Ndst2, Bifunctional heparan sulfate N-deacetylase/N-sulfotransferase 2 in Mus musculus [P52850]

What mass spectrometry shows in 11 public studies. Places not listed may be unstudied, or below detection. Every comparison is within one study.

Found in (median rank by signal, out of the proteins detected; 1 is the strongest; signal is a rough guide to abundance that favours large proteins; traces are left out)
mast cells: #1400 of 6600 (1 study)
peritoneal mast cells: #1600 of 4700 (1 study)
spinal cord macrophages: #4500 of 8400 (1 study)
bone marrow-derived macrophages: #4500 of 7000 (2 studies, 4100 to 4800)
forearm bone: #4300 of 6400 (1 study)
microglia: #5500 of 8500 (2 studies, 4700 to 6200)

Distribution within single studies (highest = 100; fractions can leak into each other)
fractions of 4T1 cells: motile vesicles 100, small extracellular vesicles 18, blebbisomes 16, 2800 g pellet 14, down to large extracellular vesicles 6

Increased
poly(I:C) (10 µg/ml, 24 h) vs untrained — macrophages differentiated in culture from mouse Hoxb8 progenitors with M-CSF — 1.7× (n=4)
early pachytene vs zygotene spermatocytes — sorted male germ cells from mouse testis — 2.6× (n=3)

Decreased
4 weeks vs 1 week of age — spleen of C57BL/6J mice — 2.1× (n=10)

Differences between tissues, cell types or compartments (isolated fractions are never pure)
MoVes vs small EVs — extracellular vesicles from mouse 4T1 breast cancer cells — 6.4× higher (n=3)
MoVes vs large EVs — extracellular vesicles from mouse 4T1 breast cancer cells — 14× higher (n=3)
sorted mast cells vs total peritoneal exudate cells — Mus musculus — 16× higher (n=6)